ACAD8 – Acyl-CoA dehydrogenase family member 8 in Sus scrofa

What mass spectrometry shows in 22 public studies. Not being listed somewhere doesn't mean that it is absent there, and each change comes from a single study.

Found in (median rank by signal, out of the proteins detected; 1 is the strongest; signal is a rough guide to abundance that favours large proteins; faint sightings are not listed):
- pancreas; #400 of 6500 (2 studies, 320 to 470)
- sperm; #190 of 1300 (1 study)
- skeletal muscle; #570 of 3000 (1 study)
- oocytes; #430 of 1700 (1 study)
- heart; #510 of 2400 (1 study)
- heart; #440 of 1400 (1 study)
- liver; #550 of 1900 (1 study)
- pituitary gland; #1100 of 6400 (1 study)
- artery; #740 of 2100 (1 study)
- longissimus dorsi muscle; #1300 of 5100 (1 study)
- heart left ventricle; #670 of 1300 (1 study)
- right ventricle; #1500 of 5000 (1 study)
- cerebral cortex; #1500 of 4600 (1 study)
- caudate nucleus; #1600 of 5100 (1 study)
- left ventricle; #1600 of 5000 (1 study)
- fermented sausage (Sus scrofa with Lactococcus lactis); #980 of 1900 (1 study)
- anterior pituitary cells; #2000 of 6400 (1 study)
- right atrium; #1800 of 5200 (1 study)
- left atrium; #1900 of 5200 (1 study)
- peripheral blood mononuclear cells; #1400 of 2800 (1 study)
- lung; #1800 of 4200 (2 studies, 1600 to 2100)
- pancreatic ductal organoids; #2800 of 8300 (1 study)
- granulosa cells; #2900 of 4300 (1 study)

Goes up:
- backfat of Ningxiang barrow pigs; 360 days vs 60 days of age: 7.3× (n=3)

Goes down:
- skeletal muscle (tibialis cranialis) of 3.5-month-old pigs; Duchenne muscular dystrophy model (DMD exon 52 deletion) vs wild type: 2× (n=3)